Title: Acidic stool metabolites in Crohn's disease compared with non-IBD controls (HILIC negative mode)

Stool from people with Crohn's disease was compared with stool from people without inflammatory bowel disease using HILIC–mass spectrometry in negative ion mode. The liver secretes primary bile acids such as cholic acid, often conjugated to glycine or taurine, and gut bacteria deconjugate and convert them into secondary bile acids. Crohn's disease disturbs the gut microbiota that carry out these and other fermentation steps.

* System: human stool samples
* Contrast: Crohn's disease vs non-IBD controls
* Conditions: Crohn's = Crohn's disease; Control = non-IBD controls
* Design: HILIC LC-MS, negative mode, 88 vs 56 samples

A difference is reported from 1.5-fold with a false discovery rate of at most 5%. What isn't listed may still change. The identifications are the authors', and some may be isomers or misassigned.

Of 99 compounds tested, 12 were higher and 9 lower in “Crohn's” than in “Control”.

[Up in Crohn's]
* Cholic acid | 12×
* Taurine | 8.7×
* Docosapentaenoic acid | 7.9×
* Linoleoyl ethanolamide | 5.3×
* Glycocholic acid | 4.9×
* Cystine | 3.4×
* 2-Hydroxy-3-methylpentanoic acid | 2.9×
* Eicosapentaenoic acid | 2.5×
* Taurodeoxycholic acid or Taurochenodeoxycholic acid | 2.4×
* Erythronic acid | 2.3×
* Hydroxyisovaleric acid | 2.1×
* Hexose | 1.6×

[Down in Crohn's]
* Hydrocinnamic acid | 7×
* Hexanoic acid | 6.6×
* 3-Methyladipic acid or Pimelic acid | 6.1×
* Sebacic acid | 5×
* Caprylic acid | 4.7×
* 2-Methylglutaric acid | 2.5×
* Suberic acid | 2.5×
* Azelaic acid | 2.3×
* N-Acetylglutamic acid | 2.3×

Primary and conjugated bile acids rise, including cholic acid (11.9-fold) and glycocholic acid, in line with reduced bacterial bile acid transformation. Medium-chain fatty acids and dicarboxylic acids fall, as does hydrocinnamic acid, a microbial metabolite of phenylalanine. Disease activity and treatment differ between patients.